Caenorhabditis elegans B0207.6 (GPN-loop GTPase 2)

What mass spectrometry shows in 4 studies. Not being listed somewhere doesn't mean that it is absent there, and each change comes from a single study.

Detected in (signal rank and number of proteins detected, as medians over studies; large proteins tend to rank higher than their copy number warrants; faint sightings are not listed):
whole body: #2500 of 5100 (3 studies, 2500 to 3300)

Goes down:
UV-B (60 mJ/cm2, 6 h) vs mock treatment, in whole L1 larvae of Caenorhabditis elegans (wild type N2): 1.5x (n=5)
daf-2(e1370) vs wild type, both at day 15 of adulthood, in whole adult C. elegans worms: 2.6x (n=4)